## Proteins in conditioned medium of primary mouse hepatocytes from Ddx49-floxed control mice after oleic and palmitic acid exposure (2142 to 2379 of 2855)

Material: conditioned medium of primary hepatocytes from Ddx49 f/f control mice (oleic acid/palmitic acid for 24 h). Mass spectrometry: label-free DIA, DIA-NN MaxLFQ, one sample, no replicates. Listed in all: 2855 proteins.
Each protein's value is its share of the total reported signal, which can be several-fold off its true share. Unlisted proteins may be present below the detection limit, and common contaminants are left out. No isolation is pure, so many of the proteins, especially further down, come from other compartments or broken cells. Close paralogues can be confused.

2142. Itfg1 | 7.5 ppm
2143. Mat2b | 7.5 ppm
2144. Myrf | 7.4 ppm
2145. Bola3 | 7.4 ppm
2146. Sars1 | 7.4 ppm
2147. Nudt9 | 7.4 ppm
2148. Actr1a/Actr1b | 7.4 ppm
2149. Abcd3 | 7.3 ppm
2150. Polr1d | 7.3 ppm
2151. Lama2 | 7.3 ppm
2152. Dhtkd1 | 7.3 ppm
2153. Serpinb1a | 7.3 ppm
2154. Cyp2c50 | 7.3 ppm
2155. Cdc37l1 | 7.3 ppm
2156. Iars1 | 7.2 ppm
2157. Cda | 7.2 ppm
2158. Atp1a2/Atp1a1 | 7.2 ppm
2159. Dmd | 7.2 ppm
2160. Hnrnpa0 | 7.2 ppm
2161. Nptn | 7.2 ppm
2162. L3hypdh | 7.2 ppm
2163. Timm44 | 7.2 ppm
2164. Gpx4 | 7.2 ppm
2165. Usp47 | 7.2 ppm
2166. Snrpc | 7.1 ppm
2167. Nt5c | 7.1 ppm
2168. Adam9 | 7.1 ppm
2169. Rpn2 | 7.1 ppm
2170. Exosc9 | 7.1 ppm
2171. Srsf9 | 7.1 ppm
2172. Aacs | 7.1 ppm
2173. Zw10 | 7.1 ppm
2174. Otub1 | 7.1 ppm
2175. Dlat | 7.1 ppm
2176. Ube2r2 | 7.1 ppm
2177. Ddx19a | 7 ppm
2178. Dhrs1 | 7 ppm
2179. Hadha | 7 ppm
2180. Pdcd4 | 6.9 ppm
2181. Aup1 | 6.9 ppm
2182. Naa15 | 6.9 ppm
2183. Luc7l | 6.9 ppm
2184. Lpp | 6.9 ppm
2185. Wdr43 | 6.9 ppm
2186. Arid1b | 6.9 ppm
2187. Col6a4 | 6.8 ppm
2188. Khdrbs3 | 6.8 ppm
2189. Rsu1 | 6.8 ppm
2190. Ada | 6.8 ppm
2191. Snx5 | 6.8 ppm
2192. Cux2 | 6.8 ppm
2193. Hpn | 6.8 ppm
2194. Stk24 | 6.8 ppm
2195. Rab14 | 6.7 ppm
2196. Afdn | 6.7 ppm
2197. Smarce1 | 6.7 ppm
2198. Brk1 | 6.7 ppm
2199. Pabpn1 | 6.6 ppm
2200. Nudt14 | 6.6 ppm
2201. Rsl1d1 | 6.6 ppm
2202. Bag6 | 6.6 ppm
2203. Por | 6.6 ppm
2204. Iws1 | 6.5 ppm
2205. Bax | 6.5 ppm
2206. Ubac1 | 6.5 ppm
2207. Skil | 6.5 ppm
2208. Atp2c2 | 6.5 ppm
2209. Papss1 | 6.5 ppm
2210. Htatsf1 | 6.5 ppm
2211. Gls2 | 6.4 ppm
2212. Qars1 | 6.4 ppm
2213. Hnrnpul1 | 6.4 ppm
2214. Bclaf1 | 6.4 ppm
2215. Sfxn2 | 6.4 ppm
2216. Ghr | 6.4 ppm
2217. Carmil2 | 6.4 ppm
2218. Arpc1a | 6.4 ppm
2219. Pex19 | 6.4 ppm
2220. Nt5c2 | 6.4 ppm
2221. Fnta | 6.4 ppm
2222. Xrn2 | 6.3 ppm
2223. Nadsyn1 | 6.3 ppm
2224. Tfpi2 | 6.3 ppm
2225. Cops8 | 6.3 ppm
2226. Thoc1 | 6.3 ppm
2227. Plod2 | 6.3 ppm
2228. Pfas | 6.3 ppm
2229. Kif5c/Kif5b | 6.3 ppm
2230. Coa5 | 6.2 ppm
2231. Usp7 | 6.2 ppm
2232. Huwe1 | 6.2 ppm
2233. Zyx | 6.2 ppm
2234. Rexo1 | 6.2 ppm
2235. Uaca | 6.2 ppm
2236. Cdk13 | 6.2 ppm
2237. Selenos | 6.2 ppm
2238. Mitochondrial | 6.1 ppm
2239. Stard8 | 6.1 ppm
2240. Igbp1 | 6.1 ppm
2241. Nat8f2 | 6.1 ppm
2242. Them4 | 6.1 ppm
2243. Prnp | 6 ppm
2244. Nploc4 | 6 ppm
2245. Kdm5a | 6 ppm
2246. Ykt6 | 6 ppm
2247. Cd82 | 5.9 ppm
2248. Rbm22 | 5.9 ppm
2249. Col6a6 | 5.9 ppm
2250. Maob | 5.9 ppm
2251. Akt1s1 | 5.9 ppm
2252. Csnk2b | 5.8 ppm
2253. Rcor1 | 5.8 ppm
2254. Api5 | 5.8 ppm
2255. Cox17 | 5.8 ppm
2256. Acmsd | 5.8 ppm
2257. Klhl23 | 5.8 ppm
2258. Trank1 | 5.8 ppm
2259. Rbm10 | 5.7 ppm
2260. Eps15 | 5.7 ppm
2261. Rnf169 | 5.7 ppm
2262. Dnajc8 | 5.7 ppm
2263. Mfap1a/Mfap1b | 5.7 ppm
2264. Ccdc47 | 5.7 ppm
2265. Gpr101 | 5.7 ppm
2266. Pura | 5.7 ppm
2267. Rnf213 | 5.7 ppm
2268. Zbtb8os | 5.7 ppm
2269. Cab39l | 5.7 ppm
2270. Smu1 | 5.6 ppm
2271. Strn4 | 5.6 ppm
2272. Nln | 5.6 ppm
2273. Fermt2 | 5.6 ppm
2274. Sh3gl1 | 5.6 ppm
2275. Uncharacterized | 5.6 ppm
2276. Metap1d | 5.6 ppm
2277. Ckm | 5.6 ppm
2278. Ecpas | 5.6 ppm
2279. Eif4g2 | 5.6 ppm
2280. Ssr4 | 5.6 ppm
2281. Sumf1 | 5.6 ppm
2282. Gpc4 | 5.5 ppm
2283. Foxl1 | 5.5 ppm
2284. Ubqln2 | 5.5 ppm
2285. Ubxn1 | 5.5 ppm
2286. Slc25a12 | 5.5 ppm
2287. Wdr48 | 5.5 ppm
2288. Prpf4 | 5.5 ppm
2289. Vcam1 | 5.5 ppm
2290. Ddah2 | 5.5 ppm
2291. Atg9a | 5.4 ppm
2292. Rmdn2 | 5.4 ppm
2293. Ppp1cb | 5.4 ppm
2294. Snrpb2 | 5.4 ppm
2295. Dnlz | 5.4 ppm
2296. Gnas | 5.4 ppm
2297. Pspc1 | 5.4 ppm
2298. Fuom | 5.4 ppm
2299. Ptpn11 | 5.4 ppm
2300. Arih1 | 5.4 ppm
2301. Gipc1 | 5.4 ppm
2302. Optn | 5.3 ppm
2303. Bnip3 | 5.3 ppm
2304. Rab6a | 5.3 ppm
2305. Timp2 | 5.3 ppm
2306. Acad8 | 5.2 ppm
2307. Bcas2 | 5.2 ppm
2308. Sae1 | 5.2 ppm
2309. Vrk1 | 5.2 ppm
2310. Auh | 5.2 ppm
2311. Pdhx | 5.2 ppm
2312. Chordc1 | 5.2 ppm
2313. Xpo7 | 5.2 ppm
2314. Supt5h | 5.2 ppm
2315. Stat1 | 5.2 ppm
2316. Acad9 | 5.1 ppm
2317. Prps2 | 5.1 ppm
2318. Lsm2 | 5.1 ppm
2319. Ccdc80 | 5.1 ppm
2320. Zzef1 | 5.1 ppm
2321. S100a11 | 5.1 ppm
2322. Myo1f | 5.1 ppm
2323. Dpysl2 | 5.1 ppm
2324. Ttc19 | 5.1 ppm
2325. Xpot | 5.1 ppm
2326. Nudcd1 | 5.1 ppm
2327. Metap1 | 5.1 ppm
2328. Ipo5 | 5 ppm
2329. Smpdl3a | 5 ppm
2330. Gpt2 | 5 ppm
2331. Cbx1 | 5 ppm
2332. Glyr1 | 5 ppm
2333. Rpl35a | 5 ppm
2334. Rrp12 | 5 ppm
2335. Afg2b | 5 ppm
2336. Pin4 | 5 ppm
2337. Cd81 | 4.9 ppm
2338. Nsd1 | 4.9 ppm
2339. Ncald | 4.9 ppm
2340. Klc2 | 4.9 ppm
2341. Anxa4 | 4.9 ppm
2342. Exosc5 | 4.9 ppm
2343. Rpl28 | 4.8 ppm
2344. Aass | 4.8 ppm
2345. Kif27 | 4.8 ppm
2346. Ppat | 4.8 ppm
2347. Rcn3 | 4.8 ppm
2348. Sepsecs | 4.8 ppm
2349. Ccar2 | 4.8 ppm
2350. Resf1 | 4.7 ppm
2351. Paf1 | 4.7 ppm
2352. Rae1 | 4.7 ppm
2353. Arf4 | 4.7 ppm
2354. Oit3 | 4.7 ppm
2355. Srrt | 4.7 ppm
2356. Arfip1 | 4.7 ppm
2357. Hax1 | 4.7 ppm
2358. Actl6a | 4.7 ppm
2359. Dnajc7 | 4.6 ppm
2360. Atp5pb | 4.6 ppm
2361. Ccar1 | 4.6 ppm
2362. Isyna1 | 4.6 ppm
2363. Cant1 | 4.6 ppm
2364. Ckb | 4.6 ppm
2365. Tgfb2 | 4.6 ppm
2366. Il18bp | 4.6 ppm
2367. Swap70 | 4.6 ppm
2368. Mccc1 | 4.6 ppm
2369. Nt5c3a | 4.6 ppm
2370. Nup98 | 4.6 ppm
2371. Shtn1 | 4.6 ppm
2372. Mta2 | 4.6 ppm
2373. Npc1 | 4.6 ppm
2374. Atxn2l | 4.6 ppm
2375. Tial1 | 4.5 ppm
2376. Tufm | 4.5 ppm
2377. Epn1 | 4.5 ppm
2378. Col6a1 | 4.5 ppm
2379. Snx3/Snx12 | 4.5 ppm